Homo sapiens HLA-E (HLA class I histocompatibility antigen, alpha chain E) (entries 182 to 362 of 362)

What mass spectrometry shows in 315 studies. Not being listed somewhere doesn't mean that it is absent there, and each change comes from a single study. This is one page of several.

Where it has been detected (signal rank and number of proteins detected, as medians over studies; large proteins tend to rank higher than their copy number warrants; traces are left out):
* MCF7 cells [rank 4900 of 8400 (4 studies, 4000 to 5600)]
* valve interstitial cells [rank 4700 of 7600 (1 study)]
* KG-1a cells [rank 4100 of 6000 (1 study)]
* pericytes (Homo sapiens with Human immunodeficiency virus 1 with Severe acute respiratory syndrome coronavirus 2) [rank 4400 of 6500 (1 study)]
* OPM-2 cells [rank 4900 of 8100 (1 study)]
* T47D cells [rank 4500 of 6900 (1 study)]
* BT-549 cells [rank 4700 of 7200 (2 studies, 4300 to 5000)]
* tumor [rank 4300 of 6200 (1 study)]
* gastric cancer cell lines [rank 4800 of 7500 (1 study)]
* HFFF2 cells (Homo sapiens with Human betaherpesvirus 5) [rank 4500 of 6800 (1 study)]
* iPSC-derived endothelial cells [rank 4500 of 6700 (1 study)]
* articular chondrocytes [rank 4700 of 7200 (1 study)]
* K029A cells [rank 4600 of 6600 (1 study)]
* HEK293 cells [rank 4800 of 7200 (2 studies, 2100 to 7500)]
* OV231 cells [rank 4900 of 7200 (1 study)]
* NCI-H1975 cells [rank 5100 of 7900 (1 study)]
* KBM-7 cells [rank 5000 of 7500 (1 study)]
* lymphoma cell lines [rank 5600 of 9100 (1 study)]
* CD34+ hematopoietic stem/progenitor cells [rank 4900 of 7000 (1 study)]
* cholangiocytes [rank 5000 of 7500 (1 study)]
* prefrontal cortex [rank 5400 of 8500 (1 study)]
* embryoid bodies [rank 5000 of 7200 (1 study)]
* LM2 cells [rank 5000 of 7400 (1 study)]
* iPSC-derived astrocytes (Homo sapiens with JC polyomavirus) [rank 5200 of 7600 (1 study)]
* NALM-6 cells [rank 5400 of 8100 (1 study)]
* SNU-C5 cells [rank 5500 of 8000 (1 study)]
* SNU-C5 cells (Homo sapiens with Escherichia coli) [rank 6000 of 9100 (1 study)]
* cultured cancer cells [rank 5800 of 8300 (1 study)]
* lentoid bodies [rank 6000 of 8700 (1 study)]
* Merkel cell carcinoma xenograft tumor (Homo sapiens with Mus musculus) [rank 6900 of 11000 (1 study)]

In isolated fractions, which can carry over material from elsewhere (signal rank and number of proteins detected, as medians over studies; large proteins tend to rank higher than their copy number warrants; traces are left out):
* iPSC-derived astrocytes, extracellular vesicles (Homo sapiens with JC polyomavirus) [rank 230 of 3600 (1 study)]
* DOK cells, migrasomes [rank 210 of 2300 (1 study)]
* CD138+ myeloma plasma cells, cell surface [rank 91 of 330 (1 study)]
* T cells, extracellular vesicles [rank 120 of 560 (1 study)]
* iPSC-derived astrocytes, extracellular vesicles [rank 340 of 3600 (1 study)]
* TOM-1 cells, cell surface [rank 280 of 2300 (1 study)]
* SUP-B15 cells, cell surface [rank 290 of 2300 (1 study)]
* dermal fibroblasts, extracellular matrix [rank 270 of 1400 (1 study)]
* N/TERT keratinocytes, cell surface [rank 440 of 2800 (1 study)]
* colorectal cancer organoids, culture medium [rank 530 of 3700 (1 study)]
* plasma cells, cell surface [rank 520 of 3500 (1 study)]
* EBV B lymphoblastoid cells, cell surface [rank 500 of 2700 (1 study)]
* SEM cells, cell surface [rank 480 of 2400 (1 study)]
* LS1034 cells, culture medium [rank 890 of 5700 (1 study)]
* HEK293T cells, extracellular vesicles [rank 680 of 2500 (1 study)]
* BV-173 cells, cell surface [rank 710 of 2500 (1 study)]
* cerebral cortex, microvessels [rank 1100 of 6100 (1 study)]

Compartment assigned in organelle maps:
* endoplasmic reticulum (UniProt gives cell membrane and Golgi) [MRC-5 cells, fibroblasts]

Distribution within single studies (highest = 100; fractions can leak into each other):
* upper aerodigestive tract cancer cell lines 100, biliary tract cancer cell lines 88, pancreas cancer cell lines 52, esophagus cancer cell lines 51, down to autonomic ganglia cancer cell lines 16
* BT-549 cells 100, HCC1569 cells 84, HCC1954 cells 70, HCC1937 cells 59, down to MCF7 cells 46
* MDA-MB-231 cells 100, BT-549 cells 85, HCC1937 cells 85, MDA-MB-468 cells 69, down to SUM185PE cells 40
* foreskin fibroblasts 100, embryoid bodies 41, induced pluripotent stem cells 38
* SUP-B15 cells cell surface 100, TOM-1 cells cell surface 88, SEM cells cell surface 53, EBV B lymphoblastoid cells cell surface 52, down to BEL-1 cells cell surface 10
* MM1 cells 100, ME-1 cells 80, SD-1 cells 67, KG-1 cells 61, down to PLB-985 cells 14
* KOPN-8 cells 100, COG-LL-356h cells 95, TALL-104 cells 86, CCRF-SB cells 85, down to Jurkat cells 25
* HUVEC 100, iPSC-derived endothelial cells 28, induced pluripotent stem cells 11
* A431 cells 100, NCI-H1975 cells 39, SK-MEL-147 cells 24, NCI-H2030 cells 21, down to K562 cells 9
* Panc 10.05 cells 100, AsPC-1 cells 80, SW1990 cells 78, PANC-1 cells 49, down to HPAC cells 2
* GAMG cells 100, RKO cells 60, MCF7 cells 43, Jurkat cells 40, down to K562 cells 1
* fractions of HEK293T cells: REEP5-positive ER membrane vesicles 100, microsomes 12, whole 5
* fractions of HEK293T cells: SEC61b-positive ER membrane vesicles 100, microsomes 17, whole 7
* fractions of MDA-MB-231 cells: motile vesicles 100, blebbisomes 81, large extracellular vesicles 40, small extracellular vesicles 22

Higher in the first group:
* gemcitabine plus JNK-IN-8 vs gemcitabine alone, in human A375 melanoma cells: 1.7× (n=3)
* gefitinib (48 h) vs untreated, both with control siRNA, in human A431 epidermoid carcinoma cells: 1.4× (n=3)
* influenza A virus infection (18 h) vs mock, in human A549 cells: 2.1× (n=3)
* wild-type IFN-beta 10x vs mock, in human A549 lung epithelial cells carrying an ISG15-promoter Renilla reporter (AIR cells): 4.4× (n=3)
* IFN-beta deltaS13 1x vs mock, in human A549 lung epithelial cells carrying an ISG15-promoter Renilla reporter (AIR cells): 3.1× (n=3)
* IFN-beta deltaS13 10x vs mock, in human A549 lung epithelial cells carrying an ISG15-promoter Renilla reporter (AIR cells): 8.8× (n=3)
* nsp15 H235A EndoU mutant vs wild-type SARS-CoV-2 (48 h), in human stem cell-derived lung alveolar type II epithelial cells: 2.6× (n=3)
* nsp15 H235A EndoU mutant vs wild-type SARS-CoV-2 (72 h), in human stem cell-derived lung alveolar type II epithelial cells: 3.4× (n=3)
* nsp15 K290A EndoU mutant vs wild-type SARS-CoV-2 (72 h), in human stem cell-derived lung alveolar type II epithelial cells: 3.5× (n=3)
* leukocyte adhesion deficiency vs healthy, in purified blood neutrophil granulocytes from humans: 3.1× (n=3)
* interferon gamma vs untreated, in human blood outgrowth endothelial cells grown in culture: 3.3× (n=3)
* interferon gamma vs untreated, in cultured human brain endothelial cells: 3× (n=3)
* 100 µM paraquat (24 h) vs untreated, in primary human brain microvascular endothelial cells expanded in culture: 1.9× (n=3)
* SARS-CoV-2 infection (24 h) vs mock, in human Caco-2 cells: 1.7× (n=3)
* ancestral SARS-CoV-2 (3 days) vs UV-inactivated ancestral virus, in human Calu-3 lung adenocarcinoma cells: 1.6× (n=3)
* ancestral SARS-CoV-2 (3 days) vs not infected, in human Calu-3 lung adenocarcinoma cells: 1.6× (n=3)
* alpha variant SARS-CoV-2 (3 days) vs not infected, in human Calu-3 lung adenocarcinoma cells: 1.3× (n=3)
* ancestral SARS-CoV-2 (7 days) vs UV-inactivated ancestral virus, in human Calu-3 lung adenocarcinoma cells: 1.4× (n=3); this study has 2 more such comparisons
* interferon gamma vs untreated, in cultured human cardiac endothelial cells: 2.6× (n=3)
* IFNα2a vs untreated, in cell surface-enriched proteins from primary human CD14+ monocytes cultured overnight: 1.6× (n=5)
* interferon gamma (600 ng/ml, 48 h) vs DMSO vehicle control, in colorectal cancer patient-derived organoid cells expanded in culture: 5.8× (n=3)
* covalent PIN1 inhibitor CL41 vs DMSO, in cultured human cells: 1.4× (n=2)
* Torin plus ATR inhibitor vs Torin alone, in cultured human cells (FamC set): 1.8× (n=4)
* Torin plus ATR inhibitor vs Torin alone, in cultured human cells (FamB set): 1.7× (n=4)
* STM METTL3 inhibitor vs DMSO, in cultured human cells: 1.4× (n=4)
* doxycycline-induced anti-PRSS35 shRNA vs anti-PRSS35 shRNA without doxycycline (DMSO), in extracellular matrix purified from cultured human dermal fibroblasts with inducible shRNA, treated with sorbitol: 2.8× (n=3)
* DRESS vs healthy skin, in pan-cytokeratin-positive keratinocytes laser-microdissected from FFPE skin biopsies of people: 2× (n=5)
* toxic epidermal necrolysis vs healthy skin, in pan-cytokeratin-positive keratinocytes laser-microdissected from FFPE skin biopsies of people: 1.9× (n=5)
* Sendai virus (8 h) vs uninfected, in human fibroblast cells: 1.4× (n=2)
* chloroquine vs untreated, in human Hap1 cells: 3.1× (n=2)
* TGFB1 (10 ng/mL, 48 h) vs untreated, in human HCCLM3 hepatocellular carcinoma cells: 4.8× (n=3)
* BRG1 knockout after 8 months vs early time point, in human HCT116 colorectal cancer cells: 1.3× (n=2)
* auxin-induced UPF1 depletion (18 h) vs DMSO, in human HCT116 cells with auxin-inducible degron-tagged UPF1: 1.8× (n=5)
* auxin-induced UPF1 depletion (24 h) vs DMSO, in human HCT116 cells with auxin-inducible degron-tagged UPF1: 2.1× (n=4)
* AOX expression in COX6B1 knockout vs COX6B1 knockout, in human HEK293 cells: 1.9× (n=3)
* MG132 (from 2 h after infection) vs no MG132, in vaccinia virus infection at 12 h, in human HFFF-TERT fibroblasts: 1.9× (n=3)
* PHD2 and GSTP1 double knockout vs control, in human HT29 colorectal cancer cells: 1.6× (n=3)
* replicative senescent vs proliferative cells, in human IMR90 lung fibroblasts: 2× (n=4)
* iPSC-derived endothelial cells (day 21) vs undifferentiated iPSCs, in human iPSC-derived endothelial cells vs human induced pluripotent stem cells: 2.6× (n=3)
* day 17 of differentiation vs day 0, in human induced pluripotent stem cells differentiated into keratinocytes in culture: 2.4× (n=5)
* IFNγ plus LPS (48 h) vs untreated, in macrophages differentiated from human induced pluripotent stem cells: 2.1× (n=3)
* pitavastatin (24 h) vs DMSO, in BRAF-inhibitor resistant cells, in human K029A melanoma cells: 1.4× (n=3)
* interferon gamma vs untreated, in cultured human kidney endothelial cells: 2.9× (n=3)
* differentiation day 1 (24 h) vs proliferating myoblasts (day -1), in immortalized human KM155C25 skeletal muscle satellite cells: 1.4× (n=3)
* interferon gamma vs untreated, in cultured human liver endothelial cells: 2.5× (n=3)
* interferon gamma vs untreated, in cultured human lung endothelial cells: 3× (n=3)
* STARD7 shRNA knockdown vs control shRNA, in human MCF7 breast cancer cells: 1.8× (n=3)
* palbociclib (7 days) vs DMSO, in serum-containing medium, in human MDA-MB-231 breast cancer cells: 1.6× (n=2)
* palbociclib (7 days) vs DMSO, serum-free medium for the last 24 h, in human MDA-MB-231 breast cancer cells: 1.5× (n=3)
* PROTAC 5a1 plus PROTAC 43 (100 nM each, 5 h) vs DMSO, in human MV4-11 leukemia cells: 1.7× (n=4)
* IFN-γ (24 h) vs no IFN-γ, both with negative control siRNA, in human NCI-H1944 lung adenocarcinoma cells: 3.9× (n=3)
* IFN-γ (48 h) vs no IFN-γ, both with negative control siRNA, in human NCI-H1944 lung adenocarcinoma cells: 4.2× (n=3)
* IFN-γ (24 h) vs no IFN-γ, both with PTP4A1 siRNA, in human NCI-H1944 lung adenocarcinoma cells: 2.8× (n=3)
* IFN-γ (48 h) vs no IFN-γ, both with PTP4A1 siRNA, in human NCI-H1944 lung adenocarcinoma cells: 2.4× (n=3)
* DOT1L inhibitor plus EZH2 inhibitor vs DMSO, in human OCI-Ly18 diffuse large B cell lymphoma cells: 1.7× (n=4)
* 500 nM brequinar (7 days) vs DMSO, in human PaTu-8902 pancreatic cancer cells: 1.8× (n=3)
* 5 uM brequinar (24 h) vs DMSO, in human PaTu-8988T pancreatic cancer cells: 1.6× (n=3)
* PC3 prostate cancer cells vs benign RWPE-1 cells, both in MEM, in human PC3 prostate cancer cells vs human RWPE-1 benign prostate epithelial cells: 1.6× (n=3)
* rosiglitazone vs DMSO (8 days), in in vitro differentiated human SGBS adipocytes: 1.9× (n=3)
* differentiation for 10 days vs undifferentiated, wild type, in human SH-SY5Y neuroblastoma cells: 2.7× (n=3)
* IFNγ priming vs no priming, both infected with EPEC-0 for 2 h, in human SNU-C5 colorectal cancer cells: 4.3× (n=2)
* IFNγ priming vs no priming, both infected with EPEC-1 for 2 h, in human SNU-C5 colorectal cancer cells: 4.1× (n=2)
* acidic pH 6.4 vs pH 7.4, both in hypoxia, in human SW1222 colorectal cancer cells: 2.1× (n=3)
* heat-inactivated MVA (12 h) vs mock-infected (12 h), in PMA-differentiated human THP-1 macrophages: 1.3× (n=2)
* tRNALeu(TAA) transfection vs no tRNA, both with 100 nM camptothecin, in human TOV-112D ovarian cancer cells treated with transfection reagent: 7.6× (n=3)
* chloroquine vs untreated, in small extracellular vesicles from human triple-negative breast cancer cells: 1.4× (n=3)
* chloroquine vs untreated, both in MAP1LC3B knockout, in small extracellular vesicles from human triple-negative breast cancer cells: 1.6× (n=2)
* prostratin vs untreated, in human U1 promonocytic cells latently infected with HIV-1: 2.2× (n=3)
* prostratin vs untreated, in human U937 promonocytic cells: 1.9× (n=3)
* reconditioning with whole blood vs decellularized, in tissue-engineered human veins: 2.6× (n=15)
* aging vs control, in human WI-38 fibroblast cells: 2.4×

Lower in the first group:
* 22Rv1 prostate cancer cells vs benign RWPE-1 cells, both in MEM, in human 22Rv1 prostate cancer cells vs human RWPE-1 benign prostate epithelial cells: quantified only in RWPE-1 MEM (n=3)
* A. baumannii outer membrane vesicles (100 μg/ml, 3 h) vs PBS, in human A549 lung epithelial cells: 1.6× (n=5)
* adrenocortical tumour vs normal adrenal tissue, in adrenal gland tissue from children: 1.6× (n=32)
* osteogenic induction for 14 days vs growth medium (day 0), mock control cells, in human ASC/TERT1 adipose-derived mesenchymal stem cells carrying an empty vector: 2.5× (n=3)
* osteogenic induction for 14 days vs growth medium (day 0), control shRNA cells, in human ASC/TERT1 adipose-derived mesenchymal stem cells carrying a control shRNA vector: 2.9× (n=3)
* EBV infection (4 days) vs uninfected, in primary B cells isolated from human peripheral blood and cultured: 1.5× (n=3)
* SARS-CoV-2 infection (24 h) vs mock, in human Calu-3 cells: 2.1× (n=3)
* STBD1 siRNA knockdown vs control siRNA, in human clear cell renal cell carcinoma (ccRCC) cell line cells: 1.7× (n=3)
* Torin vs DMSO, in cultured human cells (FamC set): 1.7× (n=4)
* Torin plus CK2 inhibitor vs Torin alone, in cultured human cells (FamC set): 1.4× (n=4)
* doxycycline-induced SPG7 E409Q vs uninduced (DMSO), in human HEK cells with inducible His-tagged SPG7: 2× (n=5)
* iPSC 201B7 vs parental dermal fibroblasts, in human induced pluripotent stem cells 201B7 vs human dermal fibroblasts HDF1388 in culture: 16× (n=3)
* PUM2 siRNA vs non-targeting siRNA, in human KGN granulosa tumor cells: 2.1× (n=3)
* LNCaP prostate cancer cells vs benign RWPE-1 cells, both in MEM, in human LNCaP prostate cancer cells vs human RWPE-1 benign prostate epithelial cells: quantified only in RWPE-1 MEM (n=3)
* lung tumor vs normal tumor-adjacent tissue, in lung tissue of non-small cell lung cancer patients: 1.8× (n=25)
* ruxolitinib vs untreated, both in hypoxia (1% O2), in mitochondria isolated from human MCF-7 cells: 3.8×
* long-term estrogen-deprived (LTED) cells in their own estrogen-free medium vs parental cells in normal medium, in human MCF7 breast cancer cells: quantified only in parental (n=3)
* long-term estrogen deprivation vs parental regular medium, in human MCF7 breast cancer cells: 2.7× (n=3)
* palbociclib (7 days) vs DMSO, in serum-free culture medium of human MDA-MB-231 breast cancer cells: 1.8× (n=3)
* TR-57 (150 nM, 48 h) vs DMSO vehicle, in human MDA-MB-231 triple-negative breast cancer cells: 2.7× (n=11)
* E14 (1 µM, 18 h) vs DMSO, in human MM.1S multiple myeloma cells: 2.7× (n=4)
* 100 nM crenolanib vs DMSO control, in human MOLM-14 acute myeloid leukemia cells: 1.4× (n=3)
* vvDD-IL15 vaccinia virus infection vs mock, in human PANC-1 pancreatic carcinoma cells: 1.3× (n=4)
* KSFM vs MEM culture medium in RWPE-1 cells, in human RWPE-1 benign prostate epithelial cells: 1.9× (n=3)
* MZ1-resistant vs parental, in human SUM159 breast cancer cells: quantified only in parental (n=4)
* Sertoli cell only syndrome vs obstructive azoospermia with normal spermatogenesis, in formalin-fixed paraffin-embedded testis biopsies from men with azoospermia: 1.6× (n=9)
* Sertoli cell only syndrome vs hypospermatogenesis, in formalin-fixed paraffin-embedded testis biopsies from men with azoospermia: 2.2× (n=9)
* oscillatory shear stress vs static, in human umbilical vein endothelial cells (HUVEC) cultured under flow or static conditions: 1.7× (n=4)

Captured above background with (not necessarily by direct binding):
* HA-SARS-CoV-2 ORF3 pull-down vs control pull-down, in anti-HA pull-downs from human A549 cells expressing HA-tagged viral proteins: quantified only in SARS2 ORF3 (n=4)
* wild-type envelope pull-down vs control pull-down, in anti-FLAG pull-downs from human HaCaT keratinocytes expressing FLAG-tagged dengue virus envelope protein: 4.8× (n=3)
* E273T envelope pull-down vs control pull-down, in anti-FLAG pull-downs from human HaCaT keratinocytes expressing FLAG-tagged dengue virus envelope protein: 7.7× (n=3)
* EMC1-myc (Bpa variants) pull-down vs empty vector control, in anti-myc pull-downs from human HEK293T cells: 5.5× (n=4)
* TurboID-TMEM120A vs TurboID-NES, in streptavidin pull-downs from ER membrane fractions of human HEK293T cells treated with oleic acid: 6.6× (n=3)
* mEGFP-SEC22B pull-down vs mEGFP alone pull-down, in GFP-Trap pull-downs from lentivirally transduced human HUVECs: 8.5× (n=3)
* APH1A-miniTurbo pull-down vs GFP-miniTurbo, both DMSO, in streptavidin pull-downs of miniTurbo proximity labelling in human KBM7 cells: 5.3× (n=3)
* surface biotinylation pull-down vs non-biotinylated control, in KMT2A-rearranged B-cell precursor acute lymphoblastic leukemia patient-derived xenograft cells isolated from spleens of NSG mice: quantified only in Biotinylated (n=11)
* TurboID-TRIM52 pull-down vs TurboID-EGFP pull-down, both with epoxomicin, in streptavidin pull-downs of biotinylated proteins from human RKO cells expressing TurboID-TRIM52 vs streptavidin pull-downs of biotinylated proteins from human RKO cells expressing TurboID-EGFP: 3.3× (n=3)
* basolateral biotinylated pull-down vs non-biotinylated background, in NeutrAvidin pull-downs from polarized human T84 cell monolayers on transwell inserts: 5.6× (n=4)

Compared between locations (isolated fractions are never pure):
* membrane/organelle fraction vs cytosol, resting cells, in Homo sapiens CD4+ T cells: 3× higher (n=3)
* isolated cerebral vessels vs bulk cortical tissue, in cortical brain tissue of healthy adult humans: 26× higher (n=4)
* fibroblasts vs iPSCs, in Homo sapiens: 2.6× higher (n=3)
* immortalized HCMEC/D3 cells vs primary HBMVEC, in Homo sapiens: 1.6× lower (n=3)
* HUVECs vs iPSCs, in Homo sapiens: 9× higher (n=3)
* MoVes vs small EVs, in extracellular vesicles from human MDA-MB-231 breast cancer cells: 4.6× higher (n=3)
* RKO cells vs iPSCs, in Homo sapiens: 2.6× higher (n=3)
* RS4;11 B-ALL cells vs EBV B lymphoblastoid cells, in Homo sapiens cell surface: 4.8× lower (n=3)
* whole adipose tissue vs stromal vascular fraction, in Homo sapiens: 1.7× lower (n=7)

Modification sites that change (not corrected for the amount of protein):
* K343 ubiquitination (GlyGly on lysine) (P13747): serpinc1 overexpression vs control lentivirus, in human HepG2 cells stably transduced with lentivirus: 1.9× higher (n=3)